DDX28 Probable ATP-dependent RNA helicase DDX28 in Homo sapiens [Q9NUL7] (entries 1 to 219 of 438)

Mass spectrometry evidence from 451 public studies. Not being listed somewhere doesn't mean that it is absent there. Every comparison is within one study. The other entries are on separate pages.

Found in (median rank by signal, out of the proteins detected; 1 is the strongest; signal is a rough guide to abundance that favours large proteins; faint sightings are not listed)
D283 Med cells | no. 1800 of 9600 (1 study)
KYSE-270 cells | no. 2000 of 8300 (1 study)
NCI-H660 cells | no. 2100 of 9500 (1 study)
A549 cells (Homo sapiens with Influenza A virus) | no. 2200 of 8800 (2 studies, 1200 to 3100)
THP-1 macrophages (Homo sapiens with Vaccinia virus) | no. 2000 of 7200 (1 study)
SU.86.86 cells | no. 2100 of 7900 (1 study)
HD-MB03 cells | no. 1600 of 4300 (2 studies, 1400 to 1700)
PEO1 cells | no. 1900 of 6300 (1 study)
T2 cells | no. 1600 of 4700 (1 study)
MD55A3 cells | no. 2200 of 7700 (1 study)
pancreatic cancer cells | no. 2000 of 5900 (2 studies, 1200 to 2700)
RC-K8 cells | no. 2300 of 7800 (1 study)
RCC4 cells | no. 2200 of 6300 (1 study)
VL-17A cells | no. 2100 of 6100 (1 study)
OV231 cells | no. 2300 of 7200 (1 study)
cultured breast cell line | no. 2300 of 6900 (1 study)
intestine | no. 1400 of 2600 (1 study)
HL-60 cells | no. 2100 of 5500 (4 studies, 1600 to 2500)
T-REx-293 cells | no. 2700 of 8900 (1 study)
PSN1 cells | no. 2700 of 8900 (1 study)
GSC456 glioblastoma stem cells | no. 2400 of 7000 (1 study)
MEL202 R625G-DEG cells | no. 2600 of 7900 (1 study)
Flp-In T-REx 293 cells | no. 2700 of 8300 (1 study)
LS180 cells | no. 3000 of 11000 (1 study)
OCI-Ly1 cells | no. 2600 of 7900 (1 study)
prostate tumor orthograft (Homo sapiens with Mus musculus) | no. 1500 of 2700 (1 study)
HT-1080 cells | no. 2700 of 8500 (2 studies, 2000 to 3500)
HFFF2 cells (Homo sapiens with Human betaherpesvirus 5) | no. 2400 of 6800 (1 study)
N/TERT-1 keratinocytes | no. 2500 of 6900 (1 study)
BE(2)-C cells | no. 2200 of 5400 (2 studies, 1700 to 2700)
colorectal tumor | no. 3000 of 10000 (1 study)
HMC3 cells | no. 2800 of 8100 (2 studies, 2400 to 3200)
SCaBER cells | no. 2300 of 5400 (1 study)
1BR3-hTERT cells | no. 2700 of 7400 (1 study)
iPSC-derived neurons | no. 2500 of 6300 (2 studies, 1900 to 3100)
proximal tubular epithelial cells | no. 2500 of 6400 (1 study)
TEX cells | no. 2600 of 6800 (1 study)
cultured cancer cells | no. 2900 of 8300 (1 study)
Caco-2 cells | no. 2600 of 6800 (3 studies, 2600 to 3200)
cervical squamous cell carcinoma cells | no. 2500 of 6300 (1 study)
osteosarcoma cells | no. 2700 of 7100 (1 study)
MIA PaCa-2 cells | no. 2600 of 6500 (6 studies, 1700 to 3800)
A549-hACE2 cells (Homo sapiens with Severe acute respiratory syndrome coronavirus 2) | no. 2600 of 6700 (1 study)
SW620 cells | no. 2600 of 6700 (4 studies, 2200 to 3500)
A549-hACE2 cells | no. 2600 of 6700 (1 study)
soleus muscle | no. 2500 of 5800 (1 study)
A549 cells (Homo sapiens with Simian adenovirus Y25 with Severe acute respiratory syndrome coronavirus 2) | no. 2600 of 6400 (1 study)
neural progenitor cells | no. 2900 of 7500 (2 studies, 2700 to 3100)
KMS-34 cells | no. 2300 of 4700 (1 study)
LNCaP cells | no. 2600 of 6100 (6 studies, 1100 to 3200)
dermal microvascular endothelial cells | no. 2800 of 6700 (2 studies, 2700 to 2800)
2-cell embryo | no. 2600 of 6100 (1 study)
BT-474 cells | no. 3000 of 7700 (2 studies, 2500 to 3500)
SK-MEL-28 cells | no. 3500 of 11000 (1 study)
Huh7 cells (Homo sapiens with MERS coronavirus) | no. 2800 of 6900 (1 study)
embryonic stem cells | no. 2900 of 7100 (6 studies, 1400 to 4800)
JJN-3 cells | no. 3200 of 8400 (1 study)
HFFF-TERT fibroblasts (Homo sapiens with Human betaherpesvirus 5) | no. 3100 of 7800 (1 study)
HepG2 cells | no. 2700 of 6200 (17 studies, middle half 2500 to 3100)
LNCaP AI cells | no. 2900 of 6700 (1 study)
BT-549 cells | no. 3100 of 7500 (1 study)
22Rv1 cells | no. 2700 of 6000 (5 studies, 1800 to 3500)
Hep3B2.1-7 cells | no. 2900 of 6600 (1 study)
SK-BR-3 cells | no. 2600 of 5600 (1 study)
cancer cell lines | no. 3000 of 6900 (2 studies, 1400 to 4500)
renal proximal tubular epithelial cells (Homo sapiens with BK polyomavirus) | no. 3100 of 7500 (1 study)
SW1463 cells | no. 3300 of 8600 (1 study)
1321N1 cells | no. 3700 of 11000 (1 study)
colorectal cancer organoids | no. 2800 of 6200 (1 study)
giant cell tumor of bone cells | no. 3000 of 7000 (1 study)
renal proximal tubular epithelial cells | no. 3100 of 7500 (1 study)
A549 cells (Homo sapiens with Severe acute respiratory syndrome coronavirus 2) | no. 2800 of 6000 (2 studies, 2700 to 2900)
Calu-3 cells | no. 3100 of 7400 (2 studies, 2600 to 3600)
MOLT-4 cells | no. 2600 of 5000 (1 study)
HEK293T cells | no. 3100 of 7000 (22 studies, middle half 2800 to 3700)
293T cells | no. 3200 of 7600 (1 study)
H4 cells | no. 2600 of 5100 (1 study)
TT cells | no. 3300 of 8100 (1 study)
MOLM-13 cells | no. 3000 of 6600 (2 studies, 2100 to 3900)
epithelial cells | no. 2000 of 2900 (1 study)
293T cells (Homo sapiens with Severe acute respiratory syndrome coronavirus 2) | no. 3200 of 7600 (1 study)
A549 cells | no. 3200 of 7200 (19 studies, middle half 2700 to 3500)
kidney tubules | no. 2600 of 5000 (1 study)
HCT116 cells | no. 3000 of 6700 (16 studies, middle half 2900 to 3200)
Huh7 cells (Homo sapiens with Severe acute respiratory syndrome coronavirus 2) | no. 3200 of 7600 (1 study)
MAST109 cells | no. 3500 of 8700 (1 study)
THP-1 macrophages | no. 3000 of 6300 (2 studies, 2100 to 3900)
SK-N-BE(2) cells | no. 3000 of 6600 (2 studies, 2900 to 3200)
RD cells | no. 3300 of 7700 (2 studies, 2700 to 3900)
HAP1 cells | no. 3400 of 7900 (4 studies, 2600 to 4200)
VCaP cells | no. 3000 of 6300 (2 studies, 2200 to 3800)
colorectal adenoma | no. 3000 of 6300 (2 studies, 2900 to 3200)
Mast97 cells | no. 3600 of 8700 (1 study)
H441 cells | no. 3400 of 7700 (2 studies, 3300 to 3400)
PLB-985 cells | no. 3000 of 5900 (1 study)
transplanted colon organoids | no. 2600 of 4700 (1 study)
BT-20 cells | no. 3500 of 8100 (1 study)
tumor | no. 3000 of 6200 (1 study)
U-87 MG cells | no. 3400 of 7900 (2 studies, 3400 to 3500)
Calu-3 cells (Homo sapiens with Severe acute respiratory syndrome coronavirus 2) | no. 3300 of 7400 (3 studies, 2800 to 3700)
bladder cancer cell lines | no. 2700 of 4900 (1 study)
SK-MEL-2 cells | no. 3100 of 6600 (1 study)
MDA-MB-468 cells | no. 3200 of 6700 (3 studies, 2800 to 3200)
pluripotent stem cells | no. 2900 of 5600 (1 study)
HaCaT cells (Homo sapiens with Human alphaherpesvirus 1) | no. 3200 of 6600 (1 study)
SD-1 cells | no. 3000 of 5700 (1 study)
occipital artery | no. 2500 of 4200 (1 study)
THP-1 cells | no. 3000 of 6000 (7 studies, 2400 to 4100)
KG-1a cells | no. 3000 of 6000 (1 study)
bone marrow mesenchymal stem cells | no. 3300 of 7100 (1 study)
U2OS cells | no. 3400 of 7500 (8 studies, middle half 2800 to 3900)
induced pluripotent stem cells | no. 3500 of 7800 (12 studies, middle half 3000 to 3900)
HUVEC-CS cells | no. 3000 of 5900 (1 study)
OCI-AML5 cells | no. 3000 of 5900 (1 study)
urothelial cells | no. 3400 of 7500 (1 study)
LS1034 cells | no. 3500 of 7900 (1 study)
HFFF2 cells | no. 3200 of 6700 (1 study)
KG-1 cells | no. 3100 of 6000 (1 study)
urothelial cells (Homo sapiens with BK polyomavirus) | no. 3500 of 7500 (1 study)
EBC-1 cells | no. 3400 of 7100 (1 study)
NALM-6 cells | no. 3600 of 8100 (1 study)
CD4+ T cells | no. 3500 of 7700 (2 studies, 2400 to 4600)
NB1 cells | no. 3700 of 8300 (2 studies, 2900 to 4400)
gastric cancer cell lines | no. 3500 of 7500 (1 study)
OE33 cells | no. 3000 of 5500 (1 study)
A2780 cells | no. 3500 of 7600 (2 studies, 3000 to 4100)
foreskin fibroblasts | no. 3800 of 9000 (1 study)
T47D cells | no. 3100 of 5700 (2 studies, 2200 to 4000)
MCF10A cells | no. 3400 of 7200 (5 studies, 1900 to 4800)
Ishikawa cells | no. 3400 of 6800 (1 study)
A1847 cells | no. 2700 of 4400 (1 study)
SNU-423 cells | no. 3300 of 6600 (1 study)
iPSC-derived cardiomyocytes | no. 3800 of 8600 (2 studies, 3700 to 3900)
colon goblet cells | no. 3400 of 6800 (1 study)
143B cells | no. 2800 of 4500 (1 study)
KM12 cells | no. 3400 of 6700 (1 study)
HT-29 cells | no. 3600 of 7500 (5 studies, 1400 to 4200)
MM.1S cells | no. 3300 of 6400 (4 studies, 2800 to 4600)
hTERT RPE-1 cells | no. 3500 of 7100 (1 study)
lymphoma cell lines | no. 4000 of 9100 (1 study)
NB4 cells | no. 3300 of 6000 (1 study)
DKFZ-BT40 cells | no. 3200 of 5600 (1 study)
liver sinusoidal endothelial cells | no. 3500 of 6800 (1 study)
MDA-MB-231-LM2 cells | no. 3200 of 5600 (1 study)
HFFF-TERT fibroblasts | no. 3200 of 5700 (1 study)
germinal vesicle oocytes | no. 3300 of 6000 (1 study)
SIG-M5 cells | no. 3200 of 5800 (1 study)
SK-N-BE(2) cells (Homo sapiens with Human alphaherpesvirus 3) | no. 3200 of 5600 (1 study)
OVCAR-8 cells | no. 3400 of 6300 (2 studies, 2700 to 4100)
PL-21 cells | no. 3200 of 5700 (1 study)
DLD-1 cells | no. 4100 of 9300 (2 studies, 3900 to 4300)
prostate cancer cells | no. 3900 of 8400 (2 studies, 3300 to 4600)
SH-SY5Y cells | no. 3900 of 8400 (9 studies, middle half 3600 to 4200)
RKO cells | no. 3500 of 6500 (6 studies, 2000 to 4000)
HMy2.C1R cells | no. 3800 of 7700 (1 study)
EOL-1 cells | no. 3300 of 5900 (1 study)
Panc 10.05 cells | no. 3200 of 5500 (1 study)
HFFF-TERT fibroblasts (Homo sapiens with Vaccinia virus) | no. 3300 of 5800 (1 study)
SUM159PT cells | no. 3200 of 5600 (3 studies, 2900 to 3500)
A431 cells | no. 3900 of 8000 (2 studies, 3000 to 4700)
embryoid bodies | no. 3700 of 7200 (1 study)
MDA-MB-231 cells | no. 3900 of 8000 (6 studies, 2900 to 5300)
MCF-7 cells | no. 3800 of 7600 (12 studies, middle half 3000 to 4200)
SEM cells | no. 3900 of 8100 (1 study)
EA.hy926 cells | no. 3900 of 7900 (2 studies, 3500 to 4200)
mesenchymal stem cells | no. 3600 of 6800 (1 study)
K562 cells | no. 3600 of 6900 (17 studies, middle half 3100 to 3900)
ME-1 cells | no. 3300 of 5800 (1 study)
valve interstitial cells | no. 3800 of 7600 (1 study)
hESC-derived organoids | no. 3700 of 7200 (1 study)
SK-MEL-147 cells | no. 3900 of 8000 (1 study)
A549-ACE2 cells | no. 3300 of 5700 (2 studies, 3100 to 3600)
A-498 cells | no. 3800 of 7400 (1 study)
glioblastoma cells | no. 4100 of 8700 (2 studies, 2600 to 5600)
HaCaT cells | no. 4000 of 8400 (3 studies, 3000 to 5700)
H460 cells | no. 3600 of 6500 (1 study)
MCF7 and T47D cells | no. 3800 of 7400 (1 study)
SNU-C5 cells (Homo sapiens with Escherichia coli) | no. 4200 of 9100 (1 study)
hepatocytes | no. 3200 of 5200 (2 studies)
BLM cells | no. 3900 of 7700 (1 study)
OCI-AML3 cells | no. 3400 of 6000 (1 study)
colon organoids | no. 3800 of 7500 (1 study)
GP2d cells | no. 3500 of 6200 (1 study)
kidney tubulointerstitium | no. 3700 of 6800 (1 study)
bone marrow plasma cells | no. 3400 of 5900 (1 study)
heart left ventricle | no. 3700 of 6800 (2 studies, 3100 to 4300)
H1299 cells | no. 3900 of 7500 (2 studies, 3600 to 4100)
temporal artery | no. 2900 of 4200 (1 study)
OVCAR-3 cells | no. 4200 of 8700 (2 studies, 3400 to 4900)
SKM-1 cells | no. 3500 of 6000 (1 study)
OV81.2 cells | no. 3800 of 7200 (1 study)
A673 cells | no. 3500 of 5900 (2 studies, 3200 to 3800)
A375R cells | no. 3400 of 5600 (1 study)
KCNR cells | no. 4200 of 8700 (1 study)
MV4-11 cells | no. 3700 of 6700 (5 studies, 2600 to 4600)
Huh7 cells | no. 3900 of 7500 (8 studies, middle half 3200 to 4100)
HEK293 cells | no. 3800 of 7200 (25 studies, middle half 3400 to 4200)
WM239A cells | no. 3800 of 7200 (1 study)
iPSC-derived dopaminergic neurons | no. 4200 of 8800 (1 study)
KBM-7 cells | no. 3900 of 7500 (1 study)
prefrontal cortex | no. 4200 of 8500 (1 study)
kidney cortex | no. 3600 of 6200 (1 study)
IGROV1 cells | no. 3300 of 5200 (1 study)
Caco-2 cells (Homo sapiens with Severe acute respiratory syndrome coronavirus 2) | no. 3200 of 5100 (4 studies, 2500 to 3600)
NCI-H1975 cells | no. 4100 of 7900 (1 study)
SNU-C5 cells | no. 4100 of 8000 (1 study)
right atrium | no. 3300 of 5200 (1 study)
AsPC-1 cells | no. 3800 of 6700 (1 study)
fibroblasts (Homo sapiens with Human betaherpesvirus 5) | no. 3800 of 6900 (1 study)
KM12L4a cells | no. 3500 of 5600 (1 study)
OCI-AML2 cells | no. 3600 of 6100 (1 study)
NCI-H929 cells | no. 4300 of 8500 (1 study)
osteoblasts | no. 3900 of 7100 (1 study)
A549 cells (Homo sapiens with Human adenovirus C serotype 5) | no. 3500 of 5600 (1 study)
colon cancer cells | no. 3700 of 6100 (1 study)
DKFZ-BT66 cells | no. 3500 of 5700 (1 study)
lung | no. 4600 of 9800 (2 studies, 4100 to 5200)
Jurkat cells | no. 4200 of 7900 (4 studies, 1800 to 4500)
jejunal enteroids | no. 3900 of 6700 (1 study)